Title: TTYH3 Protein tweety homolog, Sus scrofa [F1RI78]

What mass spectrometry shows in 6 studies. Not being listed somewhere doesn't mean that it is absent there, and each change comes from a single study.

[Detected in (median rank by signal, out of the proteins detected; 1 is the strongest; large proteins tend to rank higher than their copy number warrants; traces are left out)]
sperm  no. 1200 of 1800 (1 study)
pituitary gland  no. 3500 of 6400 (1 study)
anterior pituitary cells  no. 3700 of 6400 (1 study)
pancreatic ductal organoids  no. 5500 of 8300 (1 study)

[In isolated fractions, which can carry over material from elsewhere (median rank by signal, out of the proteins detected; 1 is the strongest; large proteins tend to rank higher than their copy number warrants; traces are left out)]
seminal plasma, extracellular vesicles  no. 190 of 1400 (2 studies)